**PF3D7_0207100 – Uncharacterized protein PF3D7_0207100 in Plasmodium falciparum [O96160]**

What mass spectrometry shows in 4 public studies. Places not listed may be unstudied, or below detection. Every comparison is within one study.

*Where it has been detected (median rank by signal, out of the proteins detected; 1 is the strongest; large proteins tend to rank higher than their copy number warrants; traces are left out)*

- asexual blood stage (Plasmodium falciparum with Homo sapiens) [#2000 of 5900 (1 study)]
- gametocytes [#2200 of 4300 (1 study)]
- cultured cells [#2600 of 3900 (2 studies, 2400 to 2700)]

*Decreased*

- GD1 knockout vs wild type, day 5 [Plasmodium falciparum gametocytes in cultured human red blood cells]: 1.9× (n=5)

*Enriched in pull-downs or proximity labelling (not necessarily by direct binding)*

- PhIL1-BirA-GFP with biotin vs wild-type 3D7 with biotin [streptavidin pull-downs from Plasmodium falciparum PfPhIL1-BirA-GFP blood-stage parasites vs streptavidin pull-downs from Plasmodium falciparum 3D7 blood-stage parasites]: 11× (n=2)